rpl7a.S – 60S ribosomal protein L7a in Xenopus laevis

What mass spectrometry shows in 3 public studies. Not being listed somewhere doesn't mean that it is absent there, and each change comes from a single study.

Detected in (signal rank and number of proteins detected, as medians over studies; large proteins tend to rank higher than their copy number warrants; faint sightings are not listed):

- blastomeres: #36 of 100 (1 study)
- animal cap blastomeres: #270 of 740 (1 study)

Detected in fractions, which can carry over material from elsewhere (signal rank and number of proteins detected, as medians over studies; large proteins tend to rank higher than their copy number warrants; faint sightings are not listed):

- egg extract, sucrose gradient fraction: #310 of 2000 (1 study)